**Proteus mirabilis rpsQ (Small ribosomal subunit protein uS17)**

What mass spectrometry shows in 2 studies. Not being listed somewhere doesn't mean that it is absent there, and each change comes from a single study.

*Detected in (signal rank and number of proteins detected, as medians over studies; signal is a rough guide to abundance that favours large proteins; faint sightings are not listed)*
cultured cells: #180 of 1700 (1 study)
biofilm (Proteus mirabilis with Enterococcus faecalis): #570 of 5000 (1 study)
biofilm (Proteus mirabilis with Escherichia coli with Enterococcus faecalis): #670 of 5700 (1 study)
biofilm (Proteus mirabilis with Escherichia coli): #790 of 5300 (1 study)